RPL39 (Large ribosomal subunit protein eL39) in Saccharomyces cerevisiae

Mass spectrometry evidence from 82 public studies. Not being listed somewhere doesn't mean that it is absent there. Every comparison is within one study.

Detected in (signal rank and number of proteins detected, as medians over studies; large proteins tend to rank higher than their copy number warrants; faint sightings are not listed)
- cultured cells [#420 of 2600 (69 studies, middle half 210 to 860)]
- colonies [#740 of 2500 (1 study)]
- meiotic cells [#820 of 2600 (1 study)]

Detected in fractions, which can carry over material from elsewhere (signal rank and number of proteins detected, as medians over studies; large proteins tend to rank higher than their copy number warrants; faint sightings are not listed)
- cultured cells, insoluble fraction [#230 of 2800 (1 study)]
- cultured cells, mitochondria [#390 of 2800 (3 studies, 310 to 590)]
- cultured cells, crude membranes [#500 of 3500 (1 study)]
- cultured cells, carbonate-washed membranes [#480 of 2900 (1 study)]
- cultured cells, soluble fraction [#460 of 2200 (2 studies, 130 to 800)]

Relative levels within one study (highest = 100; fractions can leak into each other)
- fractions of cultured cells: carbonate-washed membranes 100, crude membranes 90, whole 37, ER membranes, Rtn1 immunoisolation 9
- fractions of cultured cells: 100 kDa filter retentate 100

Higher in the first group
- 10 mM 3-AT (15 min) vs untreated, monosome fraction — sucrose gradient fractions of formaldehyde-crosslinked cytoplasmic extracts from Saccharomyces cerevisiae BY4741 cells — 27× (n=4)
- 2 h recovery vs YPE growth, wild type — Saccharomyces cerevisiae cells — 1.9× (n=3)

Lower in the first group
- 37 °C for 60 min vs 25 °C, Hsf1-depleted Msn2/4-deleted cells — Saccharomyces cerevisiae cells — 2× (n=3)
- 42 °C for 30 min vs 25 °C, control strain — Saccharomyces cerevisiae anchor-away strain cells — 1.6× (n=3)
- 10 h vs 0 h in sporulation medium — diploid SK1 budding yeast cells — 1.5× (n=3)
- ethanol vs glucose as carbon source, wild type — Saccharomyces cerevisiae cells — 1.9× (n=4)

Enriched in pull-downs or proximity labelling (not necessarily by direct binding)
- Myc-tagged N-terminal deletion Stm1 pull-down vs control pull-down — anti-Myc pull-downs from Saccharomyces cerevisiae cells — quantified only in Stm1 deltaN (n=3)
- Stm1 pull-down vs GFP control pull-down — anti-c-Myc pull-downs from Saccharomyces cerevisiae cells treated with cycloheximide — 20× (n=3)
- Stm1 deltaIDR pull-down vs GFP control pull-down — anti-c-Myc pull-downs from Saccharomyces cerevisiae cells treated with cycloheximide — 30× (n=3)
- Prp43-TAP pull-down vs untagged control pull-down — TAP pull-downs from Saccharomyces cerevisiae BY4741 cells grown in YPD — 30× (n=4)
- TurboID-V5-Rts3 vs TurboID-V5-Envy — streptavidin pull-downs from biotin-labelled Saccharomyces cerevisiae cells treated with rapamycin (200 ng/ml, 30 min) — 2.8× (n=3)

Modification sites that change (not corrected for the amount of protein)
- T31 phosphorylation (P04650): nocodazole mitotic arrest (90 min) vs early S-phase (30 min) after release from G1 — W303 Saccharomyces cerevisiae cells synchronized in G1 with alpha factor and released — 1.6× higher (n=3)
- T31 phosphorylation (P04650): nitrogen starvation vs exponential growth, wild type — Saccharomyces cerevisiae wild-type cells grown in synthetic dextrose complete medium — 1.8× higher (n=6)